**Plasmodium falciparum PF3D7_1323800 Vacuolar protein sorting-associated protein 52, putative [A0A5K1K8G8]**

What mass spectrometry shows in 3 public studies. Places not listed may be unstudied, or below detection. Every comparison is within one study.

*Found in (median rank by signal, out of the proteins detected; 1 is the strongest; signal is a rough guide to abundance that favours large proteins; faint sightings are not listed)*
* gametocytes: no. 1800 of 3300 (2 studies, 910 to 2700)
* cultured cells: no. 2300 of 4100 (1 study)

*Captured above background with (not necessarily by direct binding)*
* SPM3-BirA*-GFP pull-down vs parental control pull-down, in streptavidin pull-downs from Plasmodium falciparum 3D7-iGP stage III gametocytes grown in human erythrocytes: 2.2-fold (n=3)